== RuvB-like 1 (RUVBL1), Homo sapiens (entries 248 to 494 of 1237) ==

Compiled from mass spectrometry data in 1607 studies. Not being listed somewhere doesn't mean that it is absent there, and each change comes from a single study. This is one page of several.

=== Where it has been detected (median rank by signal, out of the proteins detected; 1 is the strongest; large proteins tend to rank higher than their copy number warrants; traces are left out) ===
PEER cells: rank 300 of 3400 (1 study)
LX-2 cells: rank 440 of 7300 (2 studies, 350 to 530)
LN-229 cells: rank 280 of 2900 (1 study)
KCNR cells: rank 480 of 8700 (1 study)
LNCaP cells: rank 360 of 5000 (8 studies, middle half 330 to 440)
PANC-1 and stellate cell co-culture: rank 240 of 2200 (1 study)
leukemic stem/progenitor cells: rank 460 of 7800 (1 study)
Mono-Mac-6 cells: rank 400 of 6000 (1 study)
MAST109 cells: rank 480 of 8700 (1 study)
NT2-D1 cells: rank 360 of 4800 (1 study)
SK-MEL-28 cells: rank 430 of 7000 (2 studies, 430 to 440)
MO3.13 cells: rank 220 of 1800 (4 studies, 150 to 300)
451Lu cells: rank 330 of 4000 (1 study)
MCF10A cells: rank 300 of 3400 (11 studies, middle half 240 to 560)
MOLM-13 cells: rank 370 of 4800 (4 studies, 65 to 380)
AML cells: rank 400 of 5800 (4 studies, 220 to 500)
92-1 cells: rank 290 of 2900 (1 study)
iPSC-derived cardiomyocyte differentiation culture: rank 350 of 4400 (1 study)
TT cells: rank 480 of 8100 (1 study)
glioma stem cells: rank 450 of 7000 (3 studies, 410 to 540)
MCF7 cells: rank 340 of 4100 (38 studies, middle half 270 to 460)
HBEC3-KT cells: rank 360 of 4600 (1 study)
CD34+ bone marrow cells: rank 340 of 4100 (1 study)
OCI-AML3 cells: rank 350 of 4300 (3 studies, 240 to 570)
Mast97 cells: rank 500 of 8700 (1 study)
HT-29 cells: rank 460 of 7100 (6 studies, 180 to 800)
myospheres: rank 270 of 2500 (1 study)
SUP-T1 cells: rank 280 of 2700 (2 studies, 270 to 290)
neurons: rank 410 of 5800 (1 study)
DKFZ-BT40 cells: rank 410 of 5600 (1 study)
THP-1 cells: rank 360 of 4400 (20 studies, middle half 310 to 530)
MKN cells: rank 260 of 2200 (1 study)
UT-7 cells: rank 420 of 5900 (1 study)
CD4+CCR6+ T cells: rank 390 of 5000 (1 study)
iPSC-derived dopaminergic neurons: rank 520 of 8800 (1 study)
Huh7 xenograft tumor (Homo sapiens with Mus musculus): rank 370 of 4400 (1 study)
iPS cells: rank 320 of 3400 (5 studies, 280 to 400)
PeTa cells: rank 340 of 3700 (1 study)
MM.1S cells: rank 420 of 5600 (8 studies, middle half 390 to 470)
LNCaP-abl cells: rank 240 of 1900 (1 study)
U937 cells: rank 410 of 5400 (6 studies, 340 to 570)
U-87 MG cells: rank 400 of 5200 (4 studies, 390 to 1200)
MDA-MB-468 cells: rank 420 of 5600 (5 studies, 300 to 610)
Jurkat cells: rank 420 of 5600 (19 studies, middle half 340 to 510)
HBLAK cells: rank 270 of 2400 (1 study)
patient-derived glioblastoma cells: rank 360 of 4100 (1 study)
Huh7 cells (Homo sapiens with MERS coronavirus): rank 460 of 6900 (1 study)
SW1463 cells: rank 520 of 8600 (1 study)
lymphoblastoid cells: rank 340 of 3600 (2 studies, 290 to 380)
kidney tubular epithelial cells: rank 540 of 9200 (1 study)
acute myeloid leukemia cells: rank 370 of 4300 (1 study)
pancreatic duct-like organoids: rank 410 of 5200 (2 studies, 350 to 460)
WaGa cells (Homo sapiens with Merkel cell polyomavirus): rank 360 of 4200 (1 study)
low-grade serous ovarian carcinoma cell lines: rank 420 of 5500 (1 study)
DLD-1 cells: rank 350 of 3800 (9 studies, middle half 330 to 380)
Huh7 cells (Homo sapiens with Severe acute respiratory syndrome coronavirus 2): rank 430 of 5900 (2 studies, 410 to 460)
H1975 cells: rank 310 of 3000 (1 study)
UPMM3 cells: rank 320 of 3200 (1 study)
ChiPS4 cells: rank 360 of 3900 (1 study)
iPSC-derived podocytes: rank 340 of 3400 (1 study)
coronary artery endothelial cells: rank 360 of 3900 (4 studies, 180 to 480)
OVCAR-8 cells: rank 450 of 6000 (3 studies, 400 to 520)
peripheral blood AML blasts: rank 430 of 5500 (1 study)
Huh7 cells: rank 470 of 6500 (14 studies, middle half 390 to 520)
neuroblastoma cells: rank 300 of 2700 (2 studies, 81 to 520)
dental pulp stem cells: rank 380 of 4400 (1 study)
dermal microvascular endothelial cells: rank 470 of 6700 (2 studies, 450 to 500)
retinal pigment epithelium: rank 490 of 7100 (1 study)
U2OS cells: rank 400 of 4800 (20 studies, middle half 290 to 470)
Burkitt lymphoma tumor: rank 410 of 4900 (1 study)
bone marrow leukemic blasts: rank 270 of 2200 (1 study)
1411H cells: rank 270 of 2100 (1 study)
SKM-1 cells: rank 450 of 6000 (1 study)
RC-K8 cells: rank 520 of 7800 (1 study)
T24 cells: rank 390 of 4400 (4 studies, 240 to 510)
BJ-5ta cells: rank 470 of 6400 (1 study)
enteroids: rank 470 of 6300 (1 study)
dermal lymphatic endothelial cells: rank 400 of 4600 (1 study)
iPSC-derived astrocytes: rank 490 of 6800 (4 studies, 300 to 1000)
PC-3 cells: rank 450 of 5800 (10 studies, middle half 390 to 550)
hESC-derived organoids: rank 500 of 7200 (1 study)
ovarian clear cell carcinoma cells: rank 460 of 6100 (1 study)
kidney organoids: rank 370 of 3800 (2 studies, 320 to 420)
HFFF-TERT fibroblasts (Homo sapiens with Vaccinia virus): rank 500 of 6900 (2 studies, 280 to 710)
NBL-S cells: rank 370 of 3900 (1 study)
LOUCY cells: rank 360 of 3600 (1 study)
HSB-2 cells: rank 350 of 3300 (1 study)
H1688 cells: rank 280 of 2200 (1 study)
UPMM2 cells: rank 330 of 3000 (1 study)
OSU-CLL cells: rank 180 of 840 (1 study)
BeWo b30 cells: rank 380 of 4000 (1 study)
mammary epithelial and breast cancer cell lines: rank 400 of 4300 (1 study)
HPDE cells: rank 310 of 2500 (1 study)
chronic lymphocytic leukemia cells: rank 380 of 3800 (3 studies, 300 to 460)
HFFF-TERT fibroblasts: rank 510 of 6900 (2 studies, 290 to 730)
HUVEC-CS cells: rank 480 of 5900 (1 study)
induced neurons: rank 470 of 5900 (5 studies, 340 to 520)
organotypic epidermis: rank 510 of 6700 (1 study)
cortical plate: rank 310 of 2600 (1 study)
patient-derived tumoroids: rank 500 of 6600 (1 study)
A549 cells (Homo sapiens with Influenza A virus): rank 520 of 7100 (4 studies, 370 to 970)
HaCaT cells (Homo sapiens with Human alphaherpesvirus 1): rank 470 of 5800 (1 study)
ventricular zone: rank 320 of 2600 (1 study)
WPMY-1 cells: rank 340 of 3100 (1 study)
KBM-7 cells: rank 540 of 7500 (1 study)
trophectoderm stem cells: rank 340 of 3000 (1 study)
GAMG cells: rank 520 of 7000 (2 studies, 290 to 760)
HD-MB03 cells: rank 410 of 4300 (2 studies, 350 to 480)
BT-549 cells: rank 480 of 5900 (4 studies, 170 to 590)
SUIT-2 cells: rank 300 of 2300 (2 studies, 300 to 310)
MOLT-16 cells: rank 370 of 3400 (1 study)
RPMI-8226 cells: rank 440 of 4900 (3 studies, 400 to 460)
ReN-derived astrocytes: rank 300 of 2300 (1 study)
SeAx cells: rank 370 of 3500 (1 study)
luminal progenitor cells: rank 480 of 5800 (1 study)
CD4+ T cells: rank 460 of 5200 (4 studies, 290 to 600)
AC16 cells (Homo sapiens with Severe acute respiratory syndrome coronavirus 2): rank 420 of 4400 (1 study)
MDA-MB-415 cells: rank 400 of 4000 (1 study)
iPSC-derived cortical neurons: rank 470 of 5500 (2 studies, 420 to 520)
DKFZ-BT66 cells: rank 480 of 5700 (1 study)
AC16 cells: rank 510 of 6500 (2 studies, 330 to 700)
UPMD2 cells: rank 360 of 3200 (1 study)
skin organoid epidermis: rank 540 of 7100 (1 study)
HFFF-TERT fibroblasts (Homo sapiens with Human betaherpesvirus 5): rank 540 of 7000 (2 studies, 420 to 650)
teratoma: rank 380 of 3400 (1 study)
synovial membrane: rank 540 of 7000 (1 study)
DAOY cells: rank 500 of 5900 (2 studies, 450 to 550)
brain endothelial cells: rank 600 of 8500 (1 study)
lymph node: rank 290 of 2000 (1 study)
KM12L4a cells: rank 490 of 5600 (1 study)
HepAD38 cells: rank 430 of 4400 (1 study)
neural stem cell spheroids: rank 340 of 2600 (1 study)
liver sinusoidal endothelial cells: rank 540 of 6800 (1 study)
CFPAC-1 cells: rank 310 of 2200 (2 studies, 290 to 320)
OCI-AML2 cells: rank 470 of 5200 (2 studies, 350 to 600)
memory T cells: rank 490 of 5500 (1 study)
bone marrow reticulocytes: rank 280 of 1700 (1 study)
Ishikawa cells: rank 480 of 5400 (2 studies, 460 to 510)
LS180 cells: rank 690 of 11000 (1 study)
LM2 cells: rank 570 of 7400 (1 study)
Caco-2 cells (Homo sapiens with Severe acute respiratory syndrome coronavirus 2): rank 470 of 5100 (4 studies, 280 to 720)
U251 cells: rank 490 of 5400 (3 studies, 350 to 550)
HPAF-II cells: rank 410 of 3800 (2 studies, 360 to 460)
hTERT RPE-1 cells: rank 560 of 7100 (3 studies, 320 to 640)
AsPC-1 cells: rank 420 of 4000 (3 studies, 410 to 560)
GSC456 glioblastoma stem cells: rank 560 of 7000 (1 study)
RH36 cells: rank 440 of 4300 (1 study)
LS174T cells: rank 460 of 4700 (2 studies, 300 to 630)
gingival fibroblasts (Homo sapiens with Human alphaherpesvirus 1): rank 490 of 5200 (1 study)
HEL cells: rank 500 of 5500 (1 study)
BxPC-3 cells: rank 390 of 3300 (3 studies, 250 to 390)
jejunal enteroids: rank 560 of 6700 (1 study)
KURAMOCHI cells: rank 490 of 5100 (1 study)
endothelial cells: rank 350 of 2700 (2 studies, 270 to 440)
WM239A cells: rank 580 of 7200 (1 study)
2-cell embryo: rank 540 of 6100 (1 study)
prostate cancer organoids: rank 580 of 7100 (1 study)
prostate cancer cells: rank 460 of 4500 (4 studies, 380 to 750)
colon organoids: rank 400 of 3300 (3 studies, 270 to 590)
reticulocytes: rank 240 of 1200 (1 study)
blastocyst: rank 520 of 5800 (1 study)
brain microvascular endothelial cells: rank 480 of 4900 (5 studies, 410 to 880)
HUVEC: rank 540 of 6000 (7 studies, 290 to 650)
IGROV1 cells: rank 500 of 5200 (1 study)
naive T cells: rank 510 of 5400 (1 study)
iPSC-derived skeletal muscle cells: rank 240 of 1200 (1 study)
HaCaT cells: rank 330 of 2300 (10 studies, middle half 310 to 350)
MDA-MB-435 cells: rank 310 of 2000 (1 study)
iPSC-derived cardiomyocytes: rank 470 of 4600 (8 studies, middle half 430 to 610)
H460 cells: rank 480 of 4800 (2 studies, 310 to 650)
iPSC-derived myoblasts: rank 530 of 5700 (1 study)
fibroblasts (Homo sapiens with Murine respirovirus): rank 600 of 7300 (1 study)
neuroepithelial stem cells: rank 400 of 3200 (1 study)
HSMM-C3 cells: rank 450 of 4100 (1 study)
lung endothelial cells: rank 650 of 8500 (1 study)
HK-2 cells: rank 480 of 4600 (2 studies, 410 to 560)
intestinal epithelial cell monolayers: rank 530 of 5500 (1 study)
lung tumor: rank 500 of 4700 (5 studies, 460 to 1200)
HPNE cells: rank 510 of 4900 (1 study)
fibroblasts: rank 550 of 5700 (6 studies, 380 to 720)
keratinocytes: rank 460 of 4100 (6 studies, 240 to 680)
JSQ-3 cells: rank 410 of 3300 (1 study)
BEAS-2B cells: rank 360 of 2500 (3 studies, 200 to 380)
MCF7 and T47D cells: rank 620 of 7400 (1 study)
MDA-MB-231 cells: rank 470 of 4100 (40 studies, middle half 380 to 620)
cortical neurons: rank 340 of 2200 (1 study)
H1792 cells: rank 390 of 2900 (1 study)
RPE1 cells: rank 400 of 3000 (5 studies, 240 to 480)
HPAC cells: rank 360 of 2400 (3 studies, 290 to 380)
CD8+ CAR-T cells: rank 580 of 6400 (1 study)
BT-474 cells: rank 560 of 5800 (4 studies, 350 to 630)
pancreatic ductal adenocarcinoma cells: rank 280 of 1400 (1 study)
PC-3 and PC-3M cells: rank 380 of 2600 (1 study)
Capan-2 cells: rank 360 of 2400 (3 studies, 270 to 450)
SK-N-BE(2) cells (Homo sapiens with Human alphaherpesvirus 3): rank 560 of 5600 (1 study)
HFE cells: rank 300 of 1700 (1 study)
CHLA-266 cells: rank 390 of 2700 (1 study)
epidermis of skin equivalent: rank 450 of 3700 (1 study)
kidney endothelial cells: rank 690 of 8500 (1 study)
iPSC-derived endothelial cells: rank 620 of 6700 (1 study)
SEM cells: rank 680 of 8100 (1 study)
SW48 cells: rank 440 of 3400 (1 study)
breast cell lines: rank 370 of 2300 (1 study)
THP-1 cells (Homo sapiens with Semliki Forest virus): rank 530 of 4900 (1 study)
cardiac endothelial cells: rank 700 of 8400 (1 study)
NUGC cells: rank 360 of 2200 (1 study)
glioblastoma tumor: rank 430 of 3100 (1 study)
diffuse intrinsic pontine glioma cells: rank 390 of 2600 (1 study)
T-ALL cells: rank 530 of 4800 (2 studies, 240 to 820)
iris: rank 400 of 2800 (1 study)
WM-266-4 cells: rank 380 of 2500 (1 study)
786-O cells: rank 310 of 1600 (3 studies, 250 to 520)
H226 cells: rank 430 of 3100 (1 study)
ovarian tumor: rank 660 of 7300 (3 studies, 430 to 670)
H292 cells: rank 320 of 1700 (1 study)
LN-18 cells: rank 370 of 2300 (1 study)
IMR-32 cells: rank 440 of 3200 (1 study)
MFM223 and MDA-MB-231 cells: rank 640 of 6900 (1 study)
AGS cells: rank 560 of 5300 (3 studies, 490 to 860)
MNT-1 cells: rank 590 of 5800 (2 studies, 480 to 700)
BJ fibroblasts: rank 390 of 2500 (1 study)
OV231 cells: rank 660 of 7200 (1 study)
pluripotent stem cell-derived neurons: rank 500 of 4100 (1 study)
lung airway cells: rank 300 of 1500 (1 study)
NLF cells: rank 470 of 3600 (1 study)
HepG2 cells: rank 600 of 5800 (21 studies, middle half 460 to 860)
monocytes (Homo sapiens with Zika virus): rank 420 of 2800 (1 study)
germinal vesicle oocytes: rank 610 of 6000 (1 study)
nasal mucosa: rank 500 of 4000 (1 study)
iPSC-derived midbrain dopaminergic neurons: rank 650 of 6800 (2 studies, 540 to 770)
thymus: rank 440 of 3100 (1 study)
conventional CD4+ T cells: rank 430 of 3000 (1 study)
brain organoids (Homo sapiens with Oropouche virus): rank 580 of 5200 (1 study)
liver endothelial cells: rank 730 of 8400 (1 study)
Huh7 cells (Homo sapiens with SARS coronavirus): rank 640 of 6500 (1 study)
iPSC-derived retinal pigment epithelium: rank 700 of 7600 (1 study)
regulatory T cells: rank 450 of 3100 (1 study)
A-498 cells: rank 590 of 5300 (2 studies, 560 to 620)
endothelial colony forming cells: rank 740 of 8300 (1 study)
hCMEC/D3 cells: rank 600 of 5500 (2 studies, 420 to 780)
blood outgrowth endothelial cells: rank 750 of 8300 (1 study)
umbilical vein endothelial cells: rank 530 of 4100 (6 studies, 360 to 720)
SQ20B cells: rank 470 of 3200 (1 study)
A549-ACE2 cells (Homo sapiens with Severe acute respiratory syndrome-related coronavirus): rank 620 of 5700 (1 study)
SK-BR-3 cells: rank 620 of 5600 (3 studies, 450 to 1500)
cancer-associated fibroblasts: rank 680 of 6700 (2 studies, 620 to 740)
ovarian carcinoma: rank 550 of 4400 (1 study)